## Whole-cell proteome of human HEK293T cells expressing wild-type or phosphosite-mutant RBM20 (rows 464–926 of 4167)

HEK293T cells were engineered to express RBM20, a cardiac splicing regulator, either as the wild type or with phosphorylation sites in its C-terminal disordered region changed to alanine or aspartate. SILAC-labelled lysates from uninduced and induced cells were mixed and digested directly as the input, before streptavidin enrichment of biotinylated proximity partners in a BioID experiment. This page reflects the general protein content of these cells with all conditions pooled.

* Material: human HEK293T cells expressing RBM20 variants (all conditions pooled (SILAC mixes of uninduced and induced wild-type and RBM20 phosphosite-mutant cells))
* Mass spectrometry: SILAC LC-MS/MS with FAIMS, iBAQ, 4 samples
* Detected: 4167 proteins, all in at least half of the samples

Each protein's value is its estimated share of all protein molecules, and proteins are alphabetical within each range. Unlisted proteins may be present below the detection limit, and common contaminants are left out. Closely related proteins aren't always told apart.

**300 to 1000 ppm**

| Symbol | Description |
| --- | --- |
| ACAT1 | Acetyl-CoA acetyltransferase, mitochondrial |
| ACLY | ATP-citrate synthase |
| ACO2 | Aconitate hydratase, mitochondrial |
| ACTL6A | Actin-like protein 6A |
| ACTR3 | Actin-related protein 3 |
| ADSL | Adenylosuccinate lyase |
| AKR1A1 | Aldo-keto reductase family 1 member A1 |
| ANP32B | Acidic leucine-rich nuclear phosphoprotein 32 family member B |
| ARPC4 | Actin-related protein 2/3 complex subunit 4 |
| ATP1A1 | Sodium/potassium-transporting ATPase subunit alpha-1 |
| ATP1B3 | Sodium/potassium-transporting ATPase subunit beta-3 |
| ATP5F1C | ATP synthase F(1) complex subunit gamma, mitochondrial |
| ATP5MG | ATP synthase F(0) complex subunit g, mitochondrial |
| ATP5PD | ATP synthase peripheral stalk subunit d, mitochondrial |
| B2M | Beta-2-microglobulin |
| BLMH | Bleomycin hydrolase |
| BLVRA | Biliverdin reductase A |
| CAND1 | Cullin-associated NEDD8-dissociated protein 1 |
| CAPZA2 | F-actin-capping protein subunit alpha-2 |
| CAPZB | F-actin-capping protein subunit beta |
| CARHSP1 | Calcium-regulated heat-stable protein 1 |
| CDC37 | Hsp90 co-chaperone Cdc37 |
| CKS1B | Cyclin-dependent kinases regulatory subunit 1 |
| CLIC4 | Chloride intracellular channel protein 4 |
| CLNS1A | Methylosome subunit pICln |
| CMPK1 | UMP-CMP kinase |
| COX7A2 | Cytochrome c oxidase subunit 7A2, mitochondrial |
| CPSF6 | Cleavage and polyadenylation specificity factor subunit 6 |
| CTPS1 | CTP synthase 1 |
| DDX6 | Probable ATP-dependent RNA helicase DDX6 |
| DEK | Protein DEK |
| DLD | Dihydrolipoyl dehydrogenase, mitochondrial |
| DNAJA1 | DnaJ homolog subfamily A member 1 |
| DPY30 | Protein dpy-30 homolog |
| ECH1 | Delta(3,5)-Delta(2,4)-dienoyl-CoA isomerase, mitochondrial |
| ECHS1 | Enoyl-CoA hydratase, mitochondrial |
| EFTUD2 | 116 kDa U5 small nuclear ribonucleoprotein component |
| EIF2S1 | Eukaryotic translation initiation factor 2 subunit 1 |
| EIF2S3/EIF2S3B | Eukaryotic translation initiation factor 2 subunit 3 |
| EIF3A | Eukaryotic translation initiation factor 3 subunit A |
| EIF3B | Eukaryotic translation initiation factor 3 subunit B |
| EIF3D | Eukaryotic translation initiation factor 3 subunit D |
| EIF3G | Eukaryotic translation initiation factor 3 subunit G |
| EIF3I | Eukaryotic translation initiation factor 3 subunit I |
| EIF3K | Eukaryotic translation initiation factor 3 subunit K |
| ERP29 | Endoplasmic reticulum resident protein 29 |
| EWSR1 | RNA-binding protein EWS |
| FARSB | Phenylalanine--tRNA ligase beta subunit |
| FHL1 | Four and a half LIM domains protein 1 |
| GATD3 | Glutamine amidotransferase class 1 domain containing 3 |
| GLRX5 | Glutaredoxin-related protein 5, mitochondrial |
| GNB1 | Guanine nucleotide-binding protein G(I)/G(S)/G(T) subunit beta-1 |
| GOT1 | Aspartate aminotransferase, cytoplasmic |
| GSPT1 | Eukaryotic peptide chain release factor GTP-binding subunit ERF3A |
| GSTP1 | Glutathione S-transferase P |
| HADHB | Trifunctional enzyme subunit beta, mitochondrial |
| HAGH | Hydroxyacylglutathione hydrolase, mitochondrial |
| HSBP1 | Heat shock factor-binding protein 1 |
| ISYNA1 | Inositol-3-phosphate synthase 1 |
| JPT2 | Jupiter microtubule associated homolog 2 |
| KRT18 | Keratin, type I cytoskeletal 18 |
| LRPPRC | Leucine-rich PPR motif-containing protein, mitochondrial |
| LSM5 | U6 snRNA-associated Sm-like protein LSm5 |
| LSM8 | U6 snRNA-associated Sm-like protein LSm8 |
| MAP1LC3B/MAP1LC3B2 | Microtubule-associated protein 1 light chain 3 beta |
| MAT2A | S-adenosylmethionine synthase isoform type-2 |
| MCM4 | DNA replication licensing factor MCM4 |
| MRTO4 | mRNA turnover protein 4 homolog |
| NAMPT | Nicotinamide phosphoribosyltransferase |
| NANS | N-acetylneuraminate-9-phosphate synthase |
| NAP1L4 | Nucleosome assembly protein 1-like 4 |
| NAXE | NAD(P)H-hydrate epimerase |
| NDUFA4 | Cytochrome c oxidase subunit NDUFA4 |
| NME1 | Nucleoside diphosphate kinase A |
| NOP58 | Nucleolar protein 58 |
| NPEPPS | Puromycin-sensitive aminopeptidase |
| NSUN2 | RNA cytosine C(5)-methyltransferase NSUN2 |
| NUDT5 | ADP-sugar pyrophosphatase |
| OLA1 | Obg-like ATPase 1 |
| OSTC | Oligosaccharyltransferase complex subunit OSTC |
| OTUB1 | Ubiquitin thioesterase OTUB1 |
| PABPN1 | Polyadenylate-binding protein 2 |
| PDIA4 | Protein disulfide-isomerase A4 |
| PFDN1 | Prefoldin subunit 1 |
| PHPT1 | 14 kDa phosphohistidine phosphatase |
| PIN4 | Peptidyl-prolyl cis-trans isomerase NIMA-interacting 4 |
| PPIF | Peptidyl-prolyl cis-trans isomerase F, mitochondrial |
| PPP2R2A | Serine/threonine-protein phosphatase 2A 55 kDa regulatory subunit B alpha isoform |
| PRDX5 | Peroxiredoxin-5, mitochondrial |
| PRKDC | DNA-dependent protein kinase catalytic subunit |
| PRPS1 | Ribose-phosphate pyrophosphokinase 1 |
| PSAT1 | Phosphoserine aminotransferase |
| PSMB5 | Proteasome subunit beta type-5 |
| PSMC4 | 26S proteasome regulatory subunit 6B |
| PSME2 | Proteasome activator complex subunit 2 |
| PUF60 | Poly(U)-binding-splicing factor PUF60 |
| RAB10 | Ras-related protein Rab-10 |
| RAB11B | Ras-related protein Rab-11B |
| RAB1B | Ras-related protein Rab-1B |
| RBM20 | RNA-binding protein 20 |
| RCC2 | Protein RCC2 |
| RPL31 | Large ribosomal subunit protein eL31 |
| RPL7L1 | Ribosomal protein uL30-like |
| RPN1 | Dolichyl-diphosphooligosaccharide--protein glycosyltransferase subunit 1 |
| RPS10 | Small ribosomal subunit protein eS10 |
| RPS10-NUDT3 | Small ribosomal subunit protein eS10 |
| RPS26/RPS26P11 | Small ribosomal subunit protein eS26 |
| RTCB | RNA-splicing ligase RtcB homolog |
| SAR1A | Small COPII coat GTPase SAR1A |
| SARS1 | Serine--tRNA ligase, cytoplasmic |
| SEC13 | Protein SEC13 homolog |
| SEC22B | Vesicle-trafficking protein SEC22b |
| SERBP1 | SERPINE1 mRNA-binding protein 1 |
| SF1 | Splicing factor 1 |
| SF3A3 | Splicing factor 3A subunit 3 |
| SNRNP70 | U1 small nuclear ribonucleoprotein 70 kDa |
| SNRPA | U1 small nuclear ribonucleoprotein A |
| SNRPC | U1 small nuclear ribonucleoprotein C |
| SRM | Spermidine synthase |
| STK26 | Serine/threonine-protein kinase 26 |
| STMN1 | Stathmin |
| STOML2 | Stomatin-like protein 2, mitochondrial |
| SULT1A1/SULT1A2 | Sulfotransferase 1A1 |
| SUMO1/SUMO1P1 | Small ubiquitin-related modifier 1 |
| SUPT16H | FACT complex subunit SPT16 |
| TIMM13 | Mitochondrial import inner membrane translocase subunit Tim13 |
| TMPO | Lamina-associated polypeptide 2, isoform alpha |
| UQCRC1 | Cytochrome b-c1 complex subunit 1, mitochondrial |
| VDAC3 | Non-selective voltage-gated ion channel VDAC3 |
| XPO1 | Exportin-1 |
| YWHAH | 14-3-3 protein eta |

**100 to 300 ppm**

| Gene | Protein name |
| --- | --- |
| AARS1 | Alanine--tRNA ligase, cytoplasmic |
| ABI2 | Abl interactor 2 |
| ABRACL | Costars family protein ABRACL |
| ACAA2 | 3-ketoacyl-CoA thiolase, mitochondrial |
| ACOT13 | Acyl-coenzyme A thioesterase 13 |
| ACTR1A | Alpha-centractin |
| ADH5 | Alcohol dehydrogenase class-3 |
| ADI1 | Acireductone dioxygenase |
| ADSS2 | Adenylosuccinate synthetase isozyme 2 |
| AHSA1 | Activator of 90 kDa heat shock protein ATPase homolog 1 |
| AIFM1 | Apoptosis-inducing factor 1, mitochondrial |
| AIMP1 | Aminoacyl tRNA synthase complex-interacting multifunctional protein 1 |
| AKR7A2 | Aflatoxin B1 aldehyde reductase member 2 |
| ALDH18A1 | Delta-1-pyrroline-5-carboxylate synthase |
| ALDH1B1 | Aldehyde dehydrogenase X, mitochondrial |
| ALDH2 | Aldehyde dehydrogenase, mitochondrial |
| ALDH9A1 | 4-trimethylaminobutyraldehyde dehydrogenase |
| ANXA1 | Annexin A1 |
| ANXA6 | Annexin A6 |
| API5 | Apoptosis inhibitor 5 |
| APMAP | Adipocyte plasma membrane-associated protein |
| ARF4 | ADP-ribosylation factor 4 |
| ARL3 | ADP-ribosylation factor-like protein 3 |
| ARL6IP5 | PRA1 family protein 3 |
| ARPC2 | Actin-related protein 2/3 complex subunit 2 |
| ARPC3 | Actin-related protein 2/3 complex subunit 3 |
| ATP5MK | ATP synthase F(0) complex subunit k, mitochondrial |
| ATP5PB | ATP synthase peripheral stalk subunit b, mitochondrial |
| ATP6V1A | V-type proton ATPase catalytic subunit A |
| ATP6V1B2 | V-type proton ATPase subunit B, brain isoform |
| ATP6V1E1 | V-type proton ATPase subunit E 1 |
| B4DLN1 | Mitochondrial dicarboxylate carrier |
| BAG2 | BAG family molecular chaperone regulator 2 |
| BCAS2 | Pre-mRNA-splicing factor SPF27 |
| BID | BH3-interacting domain death agonist |
| BPNT1 | 3'(2'),5'-bisphosphate nucleotidase 1 |
| BRIX1 | Ribosome biogenesis protein BRX1 homolog |
| BSG | Basigin |
| BTF3L4 | Transcription factor BTF3 homolog 4 |
| CA2 | Carbonic anhydrase 2 |
| CAD | Multifunctional protein CAD |
| CAPRIN1 | Caprin-1 |
| CBR3 | Carbonyl reductase [NADPH] 3 |
| CCDC124 | Coiled-coil domain-containing protein 124 |
| CDV3 | Protein CDV3 homolog |
| CENPV | Centromere protein V |
| CFL2 | Cofilin-2 |
| CHCHD2/CHCHD2P9 | Coiled-coil-helix-coiled-coil-helix domain-containing protein 2 |
| CHORDC1 | Cysteine and histidine-rich domain-containing protein 1 |
| CISD1 | CDGSH iron-sulfur domain-containing protein 1 |
| CKMT1A | Creatine kinase U-type, mitochondrial |
| CKS2 | Cyclin-dependent kinases regulatory subunit 2 |
| CLTA | Clathrin light chain A |
| CNN3 | Calponin-3 |
| COPA | Coatomer subunit alpha |
| COPE | Coatomer subunit epsilon |
| COPS3 | COP9 signalosome complex subunit 3 |
| COPS5 | COP9 signalosome complex subunit 5 |
| COPS8 | COP9 signalosome complex subunit 8 |
| COPZ1 | Coatomer subunit zeta-1 |
| COTL1 | Coactosin-like protein |
| COX6C | Cytochrome c oxidase subunit 6C |
| CPNE1 | Copine-1 |
| CPNE3 | Copine-3 |
| CRABP2 | Cellular retinoic acid-binding protein 2 |
| CRKL | Crk-like protein |
| CTSD | Cathepsin D |
| DARS2 | Aspartate--tRNA ligase, mitochondrial |
| DCTN2 | Dynactin subunit 2 |
| DCTPP1 | dCTP pyrophosphatase 1 |
| DCXR | L-xylulose reductase |
| DDAH1 | N(G),N(G)-dimethylarginine dimethylaminohydrolase 1 |
| DDB1 | DNA damage-binding protein 1 |
| DDOST | Dolichyl-diphosphooligosaccharide--protein glycosyltransferase 48 kDa subunit |
| DDX1 | ATP-dependent RNA helicase DDX1 |
| DDX18 | ATP-dependent RNA helicase DDX18 |
| DDX47 | Probable ATP-dependent RNA helicase DDX47 |
| DHX15 | ATP-dependent RNA helicase DHX15 |
| DLAT | Dihydrolipoyllysine-residue acetyltransferase component of pyruvate dehydrogenase complex, mitochondrial |
| DNAJA2 | DnaJ homolog subfamily A member 2 |
| DNAJB1 | DnaJ homolog subfamily B member 1 |
| DNAJC8 | DnaJ homolog subfamily C member 8 |
| DPYSL2 | Dihydropyrimidinase-related protein 2 |
| DPYSL3 | Dihydropyrimidinase-related protein 3 |
| DPYSL5 | Dihydropyrimidinase-related protein 5 |
| DSTN | Destrin |
| DYNC1H1 | Cytoplasmic dynein 1 heavy chain 1 |
| DYNLRB1/DYNLRB2 | Dynein light chain roadblock-type 1 |
| EEF1A2 | Elongation factor 1-alpha 2 |
| EEF1E1 | Eukaryotic translation elongation factor 1 epsilon-1 |
| EIF2S2 | Eukaryotic translation initiation factor 2 subunit 2 |
| EIF3C/EIF3CL | Eukaryotic translation initiation factor 3 subunit C |
| EIF3E | Eukaryotic translation initiation factor 3 subunit E |
| EIF3J | Eukaryotic translation initiation factor 3 subunit J |
| EIF4B | Eukaryotic translation initiation factor 4B |
| EIF4E | Eukaryotic translation initiation factor 4E |
| EIF4G1 | Eukaryotic translation initiation factor 4 gamma 1 |
| EIF5 | Eukaryotic translation initiation factor 5 |
| ELAC2 | Zinc phosphodiesterase ELAC protein 2 |
| ENO2 | Gamma-enolase |
| ENSA | Alpha-endosulfine |
| EPHX1 | Epoxide hydrolase 1 |
| EPRS1 | Bifunctional glutamate/proline--tRNA ligase |
| ERLIN2 | Erlin-2 |
| ERO1A | ERO1-like protein alpha |
| ETF1 | Eukaryotic peptide chain release factor subunit 1 |
| FARSA | Phenylalanine--tRNA ligase alpha subunit |
| FDPS | Farnesyl pyrophosphate synthase |
| FEN1 | Flap endonuclease 1 |
| FLOT2 | Flotillin-2 |
| FSCN1 | Fascin |
| FUBP1 | Far upstream element-binding protein 1 |
| GAR1 | H/ACA ribonucleoprotein complex subunit 1 |
| GARS1 | Glycine--tRNA ligase |
| GDI1 | Rab GDP dissociation inhibitor alpha |
| GGCT | Gamma-glutamylcyclotransferase |
| GLOD4 | Glyoxalase domain-containing protein 4 |
| GLUD1/GLUD2 | Glutamate dehydrogenase 1, mitochondrial |
| GMPS | GMP synthase [glutamine-hydrolyzing] |
| GRB2 | Growth factor receptor-bound protein 2 |
| GRWD1 | Glutamate-rich WD repeat-containing protein 1 |
| GTPBP4 | GTP-binding protein 4 |
| H1-0 | Histone H1.0 |
| H1-10 | Histone H1.10 |
| HACD3 | Very-long-chain (3R)-3-hydroxyacyl-CoA dehydratase 3 |
| HADH | Hydroxyacyl-coenzyme A dehydrogenase, mitochondrial |
| HARS1 | Histidine--tRNA ligase, cytoplasmic |
| HDAC2 | Histone deacetylase 2 |
| HEXB | Beta-hexosaminidase subunit beta |
| HIBADH | 3-hydroxyisobutyrate dehydrogenase, mitochondrial |
| HLA-A | HLA class I histocompatibility antigen, A alpha chain |
| HMGCS1 | Hydroxymethylglutaryl-CoA synthase, cytoplasmic |
| HNRNPUL1 | Heterogeneous nuclear ribonucleoprotein U-like protein 1 |
| HSD17B12 | Very-long-chain 3-oxoacyl-CoA reductase |
| HSD17B4 | Peroxisomal multifunctional enzyme type 2 |
| HSPBP1 | Hsp70-binding protein 1 |
| HSPH1 | Heat shock protein 105 kDa |
| HYOU1 | Hypoxia up-regulated protein 1 |
| IARS1 | Isoleucine--tRNA ligase, cytoplasmic |
| IDH1 | Isocitrate dehydrogenase [NADP] cytoplasmic |
| IDH2 | Isocitrate dehydrogenase [NADP], mitochondrial |
| IDH3A | Isocitrate dehydrogenase [NAD] subunit alpha, mitochondrial |
| IFT25 | Intraflagellar transport protein 25 homolog |
| IGF2BP3 | Insulin-like growth factor 2 mRNA-binding protein 3 |
| IMMT | MICOS complex subunit MIC60 |
| IPO7 | Importin-7 |
| IQGAP1 | Ras GTPase-activating-like protein IQGAP1 |
| ITPA | Inosine triphosphate pyrophosphatase |
| JPT1 | Jupiter microtubule associated homolog 1 |
| KCTD12 | BTB/POZ domain-containing protein KCTD12 |
| KCTD5 | BTB/POZ domain-containing protein KCTD5 |
| KPNA3 | Importin subunit alpha-4 |
| KRT19 | Keratin, type I cytoskeletal 19 |
| LAMP2 | Lysosome-associated membrane glycoprotein 2 |
| LARS1 | Leucine--tRNA ligase, cytoplasmic |
| LBR | Delta(14)-sterol reductase LBR |
| LMAN1 | Protein ERGIC-53 |
| LMAN2 | Vesicular integral-membrane protein VIP36 |
| LMNA | Prelamin-A/C |
| LMNB2 | Lamin-B2 |
| LONP1 | Lon protease homolog, mitochondrial |
| LRRC47 | Leucine-rich repeat-containing protein 47 |
| LSM1 | U6 snRNA-associated Sm-like protein LSm1 |
| LUC7L2 | Putative RNA-binding protein Luc7-like 2 |
| LYPLA1 | Acyl-protein thioesterase 1 |
| LYRM7 | Complex III assembly factor LYRM7 |
| M0QYT0 | RRM domain-containing protein |
| MAGOH | Protein mago nashi homolog |
| MANF | Mesencephalic astrocyte-derived neurotrophic factor |
| MARS1 | Methionine--tRNA ligase, cytoplasmic |
| MAT2B | Methionine adenosyltransferase 2 subunit beta |
| MCM2 | DNA replication licensing factor MCM2 |
| MCM3 | DNA replication licensing factor MCM3 |
| MCM5 | DNA replication licensing factor MCM5 |
| MCM6 | DNA replication licensing factor MCM6 |
| MCM7 | DNA replication licensing factor MCM7 |
| MEA1 | Male-enhanced antigen 1 |
| MRPL57 | Large ribosomal subunit protein mL63 |
| MRPS34 | Small ribosomal subunit protein mS34 |
| MSH2 | DNA mismatch repair protein Msh2 |
| MSI2 | RNA-binding protein Musashi homolog 2 |
| MTX2 | Metaxin-2 |
| MYBBP1A | Myb-binding protein 1A |
| MYCBP | c-Myc-binding protein |
| NAA10 | N-alpha-acetyltransferase 10 |
| NAPA | Alpha-soluble NSF attachment protein |
| NARS1 | Asparagine--tRNA ligase, cytoplasmic |
| NASP | Nuclear autoantigenic sperm protein |
| NDUFA8 | NADH dehydrogenase [ubiquinone] 1 alpha subcomplex subunit 8 |
| NDUFA9 | NADH dehydrogenase [ubiquinone] 1 alpha subcomplex subunit 9, mitochondrial |
| NDUFAB1 | Acyl carrier protein, mitochondrial |
| NDUFB1 | NADH dehydrogenase [ubiquinone] 1 beta subcomplex subunit 1 |
| NDUFB10 | NADH dehydrogenase [ubiquinone] 1 beta subcomplex subunit 10 |
| NDUFS5 | NADH dehydrogenase [ubiquinone] iron-sulfur protein 5 |
| NMT1 | Glycylpeptide N-tetradecanoyltransferase 1 |
| NOP2 | 28S rRNA (cytosine(4447)-C(5))-methyltransferase |
| NOP56 | Nucleolar protein 56 |
| OXCT1 | Succinyl-CoA:3-ketoacid coenzyme A transferase 1, mitochondrial |
| PABPC4 | Polyadenylate-binding protein 4 |
| PAFAH1B3 | Platelet-activating factor acetylhydrolase IB subunit alpha1 |
| PBDC1 | Protein PBDC1 |
| PDAP1 | 28 kDa heat- and acid-stable phosphoprotein |
| PDCD6 | Programmed cell death protein 6 |
| PDHB | Pyruvate dehydrogenase E1 component subunit beta, mitochondrial |
| PDLIM1 | PDZ and LIM domain protein 1 |
| PEA15 | Astrocytic phosphoprotein PEA-15 |
| PEPD | Xaa-Pro dipeptidase |
| PFAS | Phosphoribosylformylglycinamidine synthase |
| PFKP | ATP-dependent 6-phosphofructokinase, platelet type |
| PFN2 | Profilin |
| PGLS | 6-phosphogluconolactonase |
| PITPNB | Phosphatidylinositol transfer protein beta isoform |
| PLS3 | Plastin-3 |
| POLR2H | DNA-directed RNA polymerases I, II, and III subunit RPABC3 |
| PPIL1 | Peptidyl-prolyl cis-trans isomerase-like 1 |
| PPM1G | Protein phosphatase 1G |
| PPP5C | Serine/threonine-protein phosphatase 5 |
| PPT1 | Palmitoyl-protein thioesterase 1 |
| PRDX4 | Peroxiredoxin-4 |
| PRMT5 | Protein arginine N-methyltransferase 5 |
| PRPF8 | Pre-mRNA-processing-splicing factor 8 |
| PSIP1 | PC4 and SFRS1-interacting protein |
| PSMB4 | Proteasome subunit beta type-4 |
| PSMC1 | 26S proteasome regulatory subunit 4 |
| PSMC2 | 26S proteasome regulatory subunit 7 |
| PSMC6 | 26S proteasome regulatory subunit 10B |
| PSMD1 | 26S proteasome non-ATPase regulatory subunit 1 |
| PSMD13 | 26S proteasome non-ATPase regulatory subunit 13 |
| PSMD2 | 26S proteasome non-ATPase regulatory subunit 2 |
| PSMD3 | 26S proteasome non-ATPase regulatory subunit 3 |
| PSMD4 | 26S proteasome non-ATPase regulatory subunit 4 |
| PSMD6 | 26S proteasome non-ATPase regulatory subunit 6 |
| PSMD7 | 26S proteasome non-ATPase regulatory subunit 7 |
| PSMD8 | 26S proteasome non-ATPase regulatory subunit 8 |
| PSPC1 | Paraspeckle component 1 |
| PURA | Transcriptional activator protein Pur-alpha |
| PYCR2 | Pyrroline-5-carboxylate reductase 2 |
| QARS1 | Glutamine--tRNA ligase |
| RAB2A | Ras-related protein Rab-2A |
| RAB5C | Ras-related protein Rab-5C |
| RAB6A | Ras-related protein Rab-6A |
| RABL3 | Rab-like protein 3 |
| RAC1/RAC2 | Ras-related C3 botulinum toxin substrate 1 |
| RAD23B | UV excision repair protein RAD23 homolog B |
| RAE1 | mRNA export factor RAE1 |
| RALY | RNA-binding protein Raly |
| RARS1 | Arginine--tRNA ligase, cytoplasmic |
| RBBP4 | Histone-binding protein RBBP4 |
| RBM14 | RNA-binding protein 14 |
| RBX1 | E3 ubiquitin-protein ligase RBX1 |
| RCN2 | Reticulocalbin-2 |
| RNH1 | Ribonuclease inhibitor |
| RNPS1 | RNA-binding protein with serine-rich domain 1 |
| RPA1 | Replication protein A 70 kDa DNA-binding subunit |
| RPL28 | Large ribosomal subunit protein eL28 |
| RPN2 | Dolichyl-diphosphooligosaccharide--protein glycosyltransferase subunit 2 |
| RPRD1B | Regulation of nuclear pre-mRNA domain-containing protein 1B |
| RPS29 | Small ribosomal subunit protein uS14 |
| RRM2 | Ribonucleoside-diphosphate reductase subunit M2 |
| RRS1 | Ribosome biogenesis regulatory protein homolog |
| S100A10 | Protein S100-A10 |
| SDHA | Succinate dehydrogenase [ubiquinone] flavoprotein subunit, mitochondrial |
| SDHB | Succinate dehydrogenase [ubiquinone] iron-sulfur subunit, mitochondrial |
| SEPHS1 | Selenide, water dikinase 1 |
| SEPTIN11 | Septin-11 |
| SEPTIN2 | Septin-2 |
| SEPTIN7 | Septin-7 |
| SF3A1 | Splicing factor 3A subunit 1 |
| SF3A2 | Splicing factor 3A subunit 2 |
| SF3B3 | Splicing factor 3B subunit 3 |
| SF3B5 | Splicing factor 3B subunit 5 |
| SF3B6 | Splicing factor 3B subunit 6 |
| SLC1A5 | Neutral amino acid transporter B(0) |
| SLC25A1 | Tricarboxylate transport protein, mitochondrial |
| SLC25A13 | Electrogenic aspartate/glutamate antiporter SLC25A13, mitochondrial |
| SLC3A2 | Amino acid transporter heavy chain SLC3A2 |
| SLIRP | SRA stem-loop-interacting RNA-binding protein, mitochondrial |
| SNRNP200 | U5 small nuclear ribonucleoprotein 200 kDa helicase |
| SNRNP40 | U5 small nuclear ribonucleoprotein 40 kDa protein |
| SNX3 | Sorting nexin-3 |
| SPCS3 | Signal peptidase complex subunit 3 |
| SRP54 | Signal recognition particle subunit SRP54 |
| SRP9 | Signal recognition particle 9 kDa protein |
| SRSF10 | Serine/arginine-rich splicing factor 10 |
| SRSF11 | Serine/arginine-rich splicing factor 11 |
| SSR1 | Translocon-associated protein subunit alpha |
| STX7 | Syntaxin-7 |
| SUGT1 | Protein SGT1 homolog |
| TBCB | Tubulin-folding cofactor B |
| TBCE | Tubulin-specific chaperone E |
| TFAM | Transcription factor A, mitochondrial |
| TFG | Protein TFG |
| THOC3 | THO complex subunit 3 |
| TIAL1 | Nucleolysin TIAR |
| TIMM8B | Mitochondrial import inner membrane translocase subunit Tim8 B |
| TIPRL | TIP41-like protein |
| TMCO1 | Calcium load-activated calcium channel |
| TMSB4X | Thymosin beta-4 |
| TMX1 | Thioredoxin-related transmembrane protein 1 |
| TNPO1 | Transportin-1 |
| TOMM20 | Mitochondrial import receptor subunit TOM20 homolog |
| TOP1 | DNA topoisomerase 1 |
| TOP2A | DNA topoisomerase 2-alpha |
| TPM4 | Tropomyosin alpha-4 chain |
| TRA2B | Transformer-2 protein homolog beta |
| TTC1 | Tetratricopeptide repeat protein 1 |
| TTLL12 | Tubulin--tyrosine ligase-like protein 12 |
| TUBB6 | Tubulin beta-6 chain |
| TUBG1/TUBG2 | Tubulin gamma-1 chain |
| TXNL1 | Thioredoxin-like protein 1 |
| TXNRD1 | Thioredoxin reductase 1, cytoplasmic |
| UBAP2L | Ubiquitin-associated protein 2-like |
| UBE2G1 | Ubiquitin-conjugating enzyme E2 G1 |
| UBE2M | NEDD8-conjugating enzyme Ubc12 |
| UBE2V2 | Ubiquitin-conjugating enzyme E2 variant 2 |
| UBQLN1 | Ubiquilin-1 |
| UCHL3 | Ubiquitin carboxyl-terminal hydrolase isozyme L3 |
| UQCRC2 | Cytochrome b-c1 complex subunit 2, mitochondrial |
| UQCRFS1/UQCRFS1P1 | Cytochrome b-c1 complex subunit Rieske, mitochondrial |
| USP14 | Ubiquitin carboxyl-terminal hydrolase 14 |
| USP5 | Ubiquitin carboxyl-terminal hydrolase 5 |
| VAPA | Vesicle-associated membrane protein-associated protein A |
| VAPB | Vesicle-associated membrane protein-associated protein B/C |
| VAT1 | Synaptic vesicle membrane protein VAT-1 homolog |
| VCL | Vinculin |
| VPS29 | Vacuolar protein sorting-associated protein 29 |
| VRK1 | Serine/threonine-protein kinase VRK1 |
| WARS1 | Tryptophan--tRNA ligase, cytoplasmic |
| WDR12 | Ribosome biogenesis protein WDR12 |
| WDR77 | Methylosome protein WDR77 |
| YWHAG | 14-3-3 protein gamma |
| ZMPSTE24 | CAAX prenyl protease 1 homolog |